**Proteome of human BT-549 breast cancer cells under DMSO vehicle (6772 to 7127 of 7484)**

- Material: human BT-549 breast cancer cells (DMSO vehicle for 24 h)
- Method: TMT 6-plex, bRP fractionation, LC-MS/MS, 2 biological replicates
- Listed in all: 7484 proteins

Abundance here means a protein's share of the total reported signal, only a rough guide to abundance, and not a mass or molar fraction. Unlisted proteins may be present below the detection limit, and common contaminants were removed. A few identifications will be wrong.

Rank	Symbol	Description	Abundance (ppm)
6772	NAPEPLD	N-acyl-phosphatidylethanolamine-hydrolyzing phospholipase D	8.7
6773	RANBP17	Ran-binding protein 17	8.7
6774	PLCD3	1-phosphatidylinositol 4,5-bisphosphate phosphodiesterase delta-3	8.7
6775	CEND1	Cell cycle exit and neuronal differentiation protein 1	8.7
6776	SPRY4	Protein sprouty homolog 4	8.6
6777	CLN3	Battenin	8.6
6778	CEP162	Centrosomal protein of 162 kDa	8.6
6779	MAML1	Mastermind-like protein 1	8.6
6780	ZDHHC9	Palmitoyltransferase ZDHHC9	8.6
6781	FOXO1	Forkhead box protein O1	8.6
6782	TMEM67	Meckelin	8.5
6783	RAD18	E3 ubiquitin-protein ligase RAD18	8.5
6784	MRPL33	Large ribosomal subunit protein bL33m	8.5
6785	RASSF7	Ras association domain-containing protein 7	8.5
6786	TDP2	Tyrosyl-DNA phosphodiesterase 2	8.5
6787	ZNF580	Zinc finger protein 580	8.5
6788	MSL3	MSL complex subunit 3	8.5
6789	TAF8	Transcription initiation factor TFIID subunit 8	8.5
6790	G6PC3	Glucose-6-phosphatase 3	8.5
6791	BAHCC1	BAH and coiled-coil domain-containing protein 1	8.5
6792	EOMES	Eomesodermin homolog	8.4
6793	RBM18	Probable RNA-binding protein 18	8.4
6794	BBS2	BBSome complex member BBS2	8.4
6795	MIGA2	Mitoguardin 2	8.4
6796	SENP6	Sentrin-specific protease 6	8.4
6797	GLIS3	Zinc finger protein GLIS3	8.4
6798	ALDH3B1	Aldehyde dehydrogenase family 3 member B1	8.4
6799	SNX24	Sorting nexin-24	8.4
6800	CMTR2	Cap-specific mRNA (nucleoside-2'-O-)-methyltransferase 2	8.4
6801	DCAF5	DDB1- and CUL4-associated factor 5	8.4
6802	TIPIN	TIMELESS-interacting protein	8.4
6803	DOCK6	Dedicator of cytokinesis protein 6	8.4
6804	TFAP4	Transcription factor AP-4	8.4
6805	AGTRAP	Type-1 angiotensin II receptor-associated protein	8.3
6806	SASS6	Spindle assembly abnormal protein 6 homolog	8.3
6807	CENPM	Centromere protein M	8.3
6808	ECHDC3	Enoyl-CoA hydratase domain-containing protein 3, mitochondrial	8.3
6809	FAM83G	Protein FAM83G	8.3
6810	SLBP	Histone RNA hairpin-binding protein	8.3
6811	NTRK3	NT-3 growth factor receptor	8.3
6812	ABCD4	Lysosomal cobalamin transporter ABCD4	8.3
6813	TIMM29	Mitochondrial import inner membrane translocase subunit Tim29	8.3
6814	DGCR8	Microprocessor complex subunit DGCR8	8.3
6815	PIAS4	E3 SUMO-protein ligase PIAS4	8.3
6816	YBEY	Endoribonuclease YbeY	8.3
6817	BCORL1	BCL-6 corepressor-like protein 1	8.3
6818	CAPRIN2	Caprin-2	8.3
6819	CAMKK1	Calcium/calmodulin-dependent protein kinase kinase 1	8.3
6820	URM1	Ubiquitin-related modifier 1	8.3
6821	BGN	Biglycan	8.3
6822	MED26	Mediator of RNA polymerase II transcription subunit 26	8.2
6823	LYST	Lysosomal-trafficking regulator	8.2
6824	GORASP1	Golgi reassembly-stacking protein 1	8.2
6825	UNC93B1	Protein unc-93 homolog B1	8.2
6826	CNTN1	Contactin-1	8.2
6827	HJURP	Holliday junction recognition protein	8.2
6828	KCTD10	BTB/POZ domain-containing adapter for CUL3-mediated RhoA degradation protein 3	8.2
6829	RPUSD1	RNA pseudouridylate synthase domain-containing protein 1	8.2
6830	ZNF639	Zinc finger protein 639	8.2
6831	BICRA	BRD4-interacting chromatin-remodeling complex-associated protein	8.2
6832	GABPB2	GA-binding protein subunit beta-2	8.1
6833	FBXW5	F-box/WD repeat-containing protein 5	8.1
6834	CLSPN	Claspin	8.1
6835	VAMP4	Vesicle-associated membrane protein 4	8.1
6836	BLZF1	Golgin-45	8.1
6837	YY1AP1	YY1-associated protein 1	8.1
6838	STEAP3	Metalloreductase STEAP3	8.1
6839	VKORC1	Vitamin K epoxide reductase complex subunit 1	8.1
6840	SOX6	Transcription factor SOX-6	8.1
6841	SCYL3	Protein-associating with the carboxyl-terminal domain of ezrin	8.1
6842	STAT2	Signal transducer and activator of transcription 2	8.1
6843	PHAF1	Phagosome assembly factor 1	8.1
6844	TMCO3	Transmembrane and coiled-coil domain-containing protein 3	8.1
6845	RTL8C	Retrotransposon Gag-like protein 8C	8.1
6846	DENND4A	C-myc promoter-binding protein	8.1
6847	ATP6V0C	V-type proton ATPase 16 kDa proteolipid subunit c	8.1
6848	TSR2	Pre-rRNA-processing protein TSR2 homolog	8.1
6849	AFG1L	AFG1-like ATPase	8.1
6850	VMA22	Vacuolar ATPase assembly protein VMA22	8.1
6851	RAD1	Cell cycle checkpoint protein RAD1	8.1
6852	AMACR	Alpha-methylacyl-CoA racemase	8
6853	EIF1AD	Probable RNA-binding protein EIF1AD	8
6854	ZNF670	Zinc finger protein 670	8
6855	BCL2L12	Bcl-2-like protein 12	8
6856	RTN1	Reticulon-1	8
6857	TMEM177	Transmembrane protein 177	8
6858	PTDSS2	Phosphatidylserine synthase 2	8
6859	ZNF511	Zinc finger protein 511	8
6860	CASP9	Caspase-9	8
6861	NEURL4	Neuralized-like protein 4	8
6862	TAMM41	Phosphatidate cytidylyltransferase, mitochondrial	7.9
6863	ZFAND3	AN1-type zinc finger protein 3	7.9
6864	METTL26	Methyltransferase-like 26	7.9
6865	CEBPG	CCAAT/enhancer-binding protein gamma	7.9
6866	ZNF112	Zinc finger protein 112	7.9
6867	PHF20	PHD finger protein 20	7.9
6868	ANKRD44	Serine/threonine-protein phosphatase 6 regulatory ankyrin repeat subunit B	7.9
6869	SLC39A1	Zinc transporter ZIP1	7.9
6870	RBL1	Retinoblastoma-like protein 1	7.8
6871	TLE3	Transducin-like enhancer protein 3	7.8
6872	FBXO28	F-box only protein 28	7.8
6873	TSEN15	tRNA-splicing endonuclease subunit Sen15	7.8
6874	OSCP1	Protein OSCP1	7.8
6875	TBC1D22B	TBC1 domain family member 22B	7.8
6876	NDST1	Bifunctional heparan sulfate N-deacetylase/N-sulfotransferase 1	7.8
6877	CFAP97	Cilia- and flagella-associated protein 97	7.8
6878	SFXN4	Sideroflexin-4	7.8
6879	CACNA1H	Voltage-dependent T-type calcium channel subunit alpha-1H	7.7
6880	CPEB2	Cytoplasmic polyadenylation element-binding protein 2	7.7
6881	ELL2	RNA polymerase II elongation factor ELL2	7.7
6882	MRPL54	Large ribosomal subunit protein mL54	7.7
6883	NXT1	NTF2-related export protein 1	7.7
6884	ZNF8	Zinc finger protein 8	7.7
6885	TUB	Tubby protein homolog	7.7
6886	TATDN2	3'-5' RNA nuclease TATDN2	7.7
6887	CTU2	Cytoplasmic tRNA 2-thiolation protein 2	7.7
6888	MNT	Max-binding protein MNT	7.7
6889	PRDM10	PR domain zinc finger protein 10	7.7
6890	EGFL7	Epidermal growth factor-like protein 7	7.7
6891	SCAND3	SCAN domain-containing protein 3	7.6
6892	MAN2B1	Lysosomal alpha-mannosidase	7.6
6893	MEX3C	RNA-binding E3 ubiquitin-protein ligase MEX3C	7.6
6894	EVA1B	Protein eva-1 homolog B	7.6
6895	COL4A1	Collagen alpha-1(IV) chain	7.6
6896	DCAF1	DDB1- and CUL4-associated factor 1	7.6
6897	EFEMP2	EGF-containing fibulin-like extracellular matrix protein 2	7.6
6898	NXT2	NTF2-related export protein 2	7.6
6899	BCLAF3	BCLAF1 and THRAP3 family member 3	7.6
6900	HOXC10	Homeobox protein Hox-C10	7.6
6901	MACROD2	ADP-ribose glycohydrolase MACROD2	7.5
6902	RALGAPA1	Ral GTPase-activating protein subunit alpha-1	7.5
6903	METTL6	tRNA N(3)-cytidine methyltransferase METTL6	7.5
6904	GFER	FAD-linked sulfhydryl oxidase ALR	7.5
6905	DHRSX	Polyprenol dehydrogenase	7.5
6906	ARSA	Arylsulfatase A	7.5
6907	BRMS1	Breast cancer metastasis-suppressor 1	7.5
6908	PRRX2	Paired mesoderm homeobox protein 2	7.5
6909	ANGEL2	Protein angel homolog 2	7.4
6910	STK38L	Serine/threonine-protein kinase 38-like	7.4
6911	RTKN	Rhotekin	7.4
6912	STK11	Serine/threonine-protein kinase STK11	7.4
6913	KIF20B	Kinesin-like protein KIF20B	7.4
6914	C19orf25	UPF0449 protein C19orf25	7.4
6915	C1orf122	Uncharacterized protein C1orf122	7.4
6916	BST2	Bone marrow stromal antigen 2	7.4
6917	NUS1	Dehydrodolichyl diphosphate synthase complex subunit NUS1	7.4
6918	CDC45	Cell division control protein 45 homolog	7.4
6919	SH3RF1	E3 ubiquitin-protein ligase SH3RF1	7.4
6920	CDR2L	Cerebellar degeneration-related protein 2-like	7.3
6921	POC5	Centrosomal protein POC5	7.3
6922	ACTR1B	Beta-centractin	7.3
6923	PPP1R12B	Protein phosphatase 1 regulatory subunit 12B	7.3
6924	ENOX2	Ecto-NOX disulfide-thiol exchanger 2	7.3
6925	DMAC2L	ATP synthase subunit s, mitochondrial	7.3
6926	SOX4	Transcription factor SOX-4	7.3
6927	CARD19	Caspase recruitment domain-containing protein 19	7.3
6928	MBTPS1	Membrane-bound transcription factor site-1 protease	7.3
6929	MED9	Mediator of RNA polymerase II transcription subunit 9	7.3
6930	CCNY	Cyclin-Y	7.3
6931	R3HCC1	R3H and coiled-coil domain-containing protein 1	7.2
6932	INO80C	INO80 complex subunit C	7.2
6933	HIVEP2	Transcription factor HIVEP2	7.2
6934	LYRM4	LYR motif-containing protein 4	7.2
6935	CEP20	Centrosomal protein 20	7.2
6936	ADNP2	Activity-dependent neuroprotector homeobox protein 2	7.2
6937	HGFAC	Hepatocyte growth factor activator serine protease	7.2
6938	ARHGAP32	Rho GTPase-activating protein 32	7.2
6939	SGSH	N-sulphoglucosamine sulphohydrolase	7.2
6940	SKA2	Spindle and kinetochore-associated protein 2	7.2
6941	PLEKHB2	Pleckstrin homology domain-containing family B member 2	7.2
6942	ILRUN	Protein ILRUN	7.1
6943	KCTD15	BTB/POZ domain-containing protein KCTD15	7.1
6944	CACUL1	CDK2-associated and cullin domain-containing protein 1	7.1
6945	DYRK1B	Dual specificity tyrosine-phosphorylation-regulated kinase 1B	7.1
6946	UQCC3	Ubiquinol-cytochrome-c reductase complex assembly factor 3	7.1
6947	NGRN	Neugrin	7.1
6948	IPP	Actin-binding protein IPP	7.1
6949	HIVEP1	Zinc finger protein 40	7.1
6950	CHFR	E3 ubiquitin-protein ligase CHFR	7.1
6951	ZFX	Zinc finger X-chromosomal protein	7.1
6952	TBX15	T-box transcription factor TBX15	7.1
6953	COX6A1	Cytochrome c oxidase subunit 6A1, mitochondrial	7
6954	BCL3	B-cell lymphoma 3 protein	7
6955	ACSS1	Acetyl-coenzyme A synthetase 2-like, mitochondrial	7
6956	PPP2R3A	Serine/threonine-protein phosphatase 2A regulatory subunit B'' subunit alpha	7
6957	DXO	Decapping and exoribonuclease protein	7
6958	CBFA2T2	Protein CBFA2T2	7
6959	PODXL	Podocalyxin	7
6960	PDCD7	Programmed cell death protein 7	7
6961	LTBP2	Latent-transforming growth factor beta-binding protein 2	7
6962	ZER1	Protein zer-1 homolog	7
6963	CHST12	Carbohydrate sulfotransferase 12	7
6964	SDHD	Succinate dehydrogenase [ubiquinone] cytochrome b small subunit, mitochondrial	7
6965	RBM41	RNA-binding protein 41	7
6966	TMUB2	Transmembrane and ubiquitin-like domain-containing protein 2	7
6967	MACROH2A2	Core histone macro-H2A.2	7
6968	ADIPOR1	Adiponectin receptor protein 1	7
6969	VGLL3	Transcription cofactor vestigial-like protein 3	6.9
6970	SLC35E1	Solute carrier family 35 member E1	6.9
6971	CFAP418	Cilia- and flagella-associated protein 418	6.9
6972	NFATC2IP	NFATC2-interacting protein	6.9
6973	RAD54L2	Helicase ARIP4	6.9
6974	TMEM94	Transmembrane protein 94	6.9
6975	ADCY9	Adenylate cyclase type 9	6.9
6976	SGMS1	Phosphatidylcholine:ceramide cholinephosphotransferase 1	6.9
6977	TMEM179B	Transmembrane protein 179B	6.8
6978	UQCC4	Ubiquinol-cytochrome c reductase complex assembly factor 4	6.8
6979	PMEPA1	Protein TMEPAI	6.8
6980	FBXO44	F-box only protein 44	6.8
6981	ARMCX5	Armadillo repeat-containing X-linked protein 5	6.8
6982	LRIG2	Leucine-rich repeats and immunoglobulin-like domains protein 2	6.8
6983	TUSC1	Tumor suppressor candidate gene 1 protein	6.8
6984	FHIP1B	FHF complex subunit HOOK-interacting protein 1B	6.7
6985	FAM98C	Protein FAM98C	6.7
6986	C6orf89	Bombesin receptor-activated protein C6orf89	6.7
6987	TNFAIP3	Tumor necrosis factor alpha-induced protein 3	6.7
6988	AGPAT3	1-acyl-sn-glycerol-3-phosphate acyltransferase gamma	6.7
6989	CEPT1	Choline/ethanolaminephosphotransferase 1	6.7
6990	LPCAT4	Lysophospholipid acyltransferase LPCAT4	6.7
6991	TBC1D8	TBC1 domain family member 8	6.7
6992	KATNIP	Katanin-interacting protein	6.7
6993	SYN1	Synapsin-1	6.7
6994	CNOT6	CCR4-NOT transcription complex subunit 6	6.7
6995	TDRP	Testis development-related protein	6.7
6996	ING5	Inhibitor of growth protein 5	6.7
6997	SNX19	Sorting nexin-19	6.7
6998	LTBP4	Latent-transforming growth factor beta-binding protein 4	6.6
6999	TFDP1	Transcription factor Dp-1	6.6
7000	TXNDC15	Thioredoxin domain-containing protein 15	6.6
7001	DGKZ	Diacylglycerol kinase zeta	6.6
7002	GCAT	2-amino-3-ketobutyrate coenzyme A ligase, mitochondrial	6.6
7003	DUSP9	Dual specificity protein phosphatase 9	6.6
7004	RCBTB1	RCC1 and BTB domain-containing protein 1	6.6
7005	ALKBH3	Alpha-ketoglutarate-dependent dioxygenase alkB homolog 3	6.5
7006	TGIF2	Homeobox protein TGIF2	6.5
7007	JUND	Transcription factor JunD	6.5
7008	PMS2P11	Putative postmeiotic segregation increased 2-like protein 11	6.5
7009	ITPKC	Inositol-trisphosphate 3-kinase C	6.5
7010	BLOC1S6	Biogenesis of lysosome-related organelles complex 1 subunit 6	6.5
7011	ATRAID	All-trans retinoic acid-induced differentiation factor	6.5
7012	CLMN	Calmin	6.5
7013	LSM10	U7 snRNA-associated Sm-like protein LSm10	6.5
7014	CCNK	Cyclin-K	6.5
7015	MMADHC	Cobalamin trafficking protein CblD	6.4
7016	IFRD2	Interferon-related developmental regulator 2	6.4
7017	ANKRD10	Ankyrin repeat domain-containing protein 10	6.4
7018	GPRASP2	G-protein coupled receptor-associated sorting protein 2	6.4
7019	NRGN	Neurogranin	6.4
7020	ST6GALNAC4	Alpha-N-acetyl-neuraminyl-2,3-beta-galactosyl-1,3-N-acetyl-galactosaminide alpha-2,6-sialyltransferase	6.4
7021	JADE1	Protein Jade-1	6.4
7022	LMBRD2	G-protein coupled receptor-associated protein LMBRD2	6.4
7023	WRAP73	WD repeat-containing protein WRAP73	6.4
7024	ADAT2	tRNA-specific adenosine deaminase 2	6.4
7025	SUPT7L	STAGA complex 65 subunit gamma	6.4
7026	PIGO	GPI ethanolamine phosphate transferase 3, catalytic subunit	6.4
7027	PNKD	Probable thioesterase PNKD	6.4
7028	KAT14	Cysteine-rich protein 2-binding protein	6.4
7029	IFITM3	Interferon-induced transmembrane protein 3	6.4
7030	BRSK2	Serine/threonine-protein kinase BRSK2	6.4
7031	GATAD1	GATA zinc finger domain-containing protein 1	6.4
7032	TRMT10A	tRNA methyltransferase 10 homolog A	6.4
7033	CFAP410	Cilia- and flagella-associated protein 410	6.4
7034	ENTPD6	Q5QPI9_HUMAN Ectonucleoside triphosphate diphosphohydrolase 6	6.3
7035	FBRS	Probable fibrosin-1	6.3
7036	DRAM2	DNA damage-regulated autophagy modulator protein 2	6.3
7037	MARK4	MAP/microtubule affinity-regulating kinase 4	6.3
7038	AHI1	Jouberin	6.3
7039	SNAPC1	snRNA-activating protein complex subunit 1	6.3
7040	TPRN	Taperin	6.3
7041	RHBDF2	Inactive rhomboid protein 2	6.2
7042	LXN	Latexin	6.2
7043	EDRF1	Erythroid differentiation-related factor 1	6.2
7044	GPBP1	Vasculin	6.2
7045	PAN3	PAN2-PAN3 deadenylation complex subunit PAN3	6.2
7046	BRI3	Membrane protein BRI3	6.2
7047	MTMR8	Phosphatidylinositol-3,5-bisphosphate 3-phosphatase MTMR8	6.2
7048	CCDC85B	Coiled-coil domain-containing protein 85B	6.1
7049	MCEE	Methylmalonyl-CoA epimerase, mitochondrial	6.1
7050	WDR83	WD repeat domain-containing protein 83	6.1
7051	ENDOD1	Endonuclease domain-containing 1 protein	6.1
7052	MEX3A	RNA-binding protein MEX3A	6.1
7053	PRR14L	Protein PRR14L	6.1
7054	PIGA	Phosphatidylinositol N-acetylglucosaminyltransferase subunit A	6.1
7055	SLC35F6	Solute carrier family 35 member F6	6.1
7056	CCDC59	Thyroid transcription factor 1-associated protein 26	6.1
7057	RNASEL	2-5A-dependent ribonuclease	6.1
7058	UBE2Q2	Ubiquitin-conjugating enzyme E2 Q2	6.1
7059	FAM174A	Membrane protein FAM174A	6.1
7060	HOXA13	Homeobox protein Hox-A13	6.1
7061	TMEM39B	Transmembrane protein 39B	6.1
7062	PSMG3	Proteasome assembly chaperone 3	6
7063	MAF1	Repressor of RNA polymerase III transcription MAF1 homolog	6
7064	CDCA7L	Cell division cycle-associated 7-like protein	6
7065	PDF	Peptide deformylase, mitochondrial	6
7066	SNAPC5	snRNA-activating protein complex subunit 5	6
7067	ANKRD11	Ankyrin repeat domain-containing protein 11	6
7068	DIP2C	Disco-interacting protein 2 homolog C	6
7069	CRACD	Capping protein-inhibiting regulator of actin dynamics	6
7070	FOXC1	Forkhead box protein C1	6
7071	FGFR1OP2	FGFR1 oncogene partner 2	6
7072	RREB1	Ras-responsive element-binding protein 1	6
7073	HAUS5	HAUS augmin-like complex subunit 5	5.9
7074	RNF169	E3 ubiquitin-protein ligase RNF169	5.9
7075	HOXB7	Homeobox protein Hox-B7	5.9
7076	TBX3	T-box transcription factor TBX3	5.9
7077	RNF34	E3 ubiquitin-protein ligase RNF34	5.9
7078	PLEKHG5	Pleckstrin homology domain-containing family G member 5	5.9
7079	COX18	Cytochrome c oxidase assembly protein COX18, mitochondrial	5.9
7080	METTL8	tRNA N(3)-cytidine methyltransferase METTL8, mitochondrial	5.8
7081	AGFG2	Arf-GAP domain and FG repeat-containing protein 2	5.8
7082	SLC49A4	Solute carrier family 49 member 4	5.8
7083	PEX11B	Peroxisomal membrane protein 11B	5.8
7084	PAQR3	Progestin and adipoQ receptor family member 3	5.8
7085	UBR3	E3 ubiquitin-protein ligase UBR3	5.8
7086	POLI	DNA polymerase iota	5.8
7087	SLC39A11	Zinc transporter ZIP11	5.8
7088	CDCA3	Cell division cycle-associated protein 3	5.8
7089	Mgu	Uroporphyrinogen-III synthase	5.8
7090	TBC1D12	TBC1 domain family member 12	5.8
7091	TIMELESS	Protein timeless homolog	5.8
7092	F11R	Junctional adhesion molecule A	5.8
7093	OGDHL	2-oxoglutarate dehydrogenase-like, mitochondrial	5.7
7094	YAE1	Protein YAE1 homolog	5.7
7095	RERE	Arginine-glutamic acid dipeptide repeats protein	5.7
7096	NDOR1	NADPH-dependent diflavin oxidoreductase 1	5.7
7097	PKIG	cAMP-dependent protein kinase inhibitor gamma	5.7
7098	FAM8A1	Protein FAM8A1	5.7
7099	SLC35A5	UDP-sugar transporter protein SLC35A5	5.7
7100	DTX2	Probable E3 ubiquitin-protein ligase DTX2	5.7
7101	VMP1	Vacuole membrane protein 1	5.7
7102	HMBOX1	Homeobox-containing protein 1	5.7
7103	AJUBA	LIM domain-containing protein ajuba	5.7
7104	FAM89A	Protein FAM89A	5.7
7105	TMEM44	Transmembrane protein 44	5.6
7106	KLHL26	Kelch-like protein 26	5.6
7107	C22orf39	Synaptic plasticity regulator PANTS	5.6
7108	LIMK1	LIM domain kinase 1	5.6
7109	TINF2	TERF1-interacting nuclear factor 2	5.6
7110	D2HGDH	D-2-hydroxyglutarate dehydrogenase, mitochondrial	5.6
7111	PHLPP1	PH domain leucine-rich repeat-containing protein phosphatase 1	5.6
7112	COX10	Protoheme IX farnesyltransferase, mitochondrial	5.6
7113	VMA12	Vacuolar ATPase assembly protein VMA12	5.6
7114	LRFN4	Leucine-rich repeat and fibronectin type-III domain-containing protein 4	5.6
7115	DDA1	DET1- and DDB1-associated protein 1	5.5
7116	OPHN1	Oligophrenin-1	5.5
7117	SNED1	Sushi, nidogen and EGF-like domain-containing protein 1	5.5
7118	PLBD2	Putative phospholipase B-like 2	5.5
7119	ELOVL1	Very long chain fatty acid elongase 1	5.5
7120	PLVAP	Plasmalemma vesicle-associated protein	5.5
7121	MEX3B	RNA-binding protein MEX3B	5.5
7122	CELSR3	Cadherin EGF LAG seven-pass G-type receptor 3	5.5
7123	STAG1	Cohesin subunit SA-1	5.5
7124	TMEM64	Transmembrane protein 64	5.4
7125	NTHL1	Endonuclease III-like protein 1	5.4
7126	RFWD3	E3 ubiquitin-protein ligase RFWD3	5.4
7127	BRF2	Transcription factor IIIB 50 kDa subunit	5.4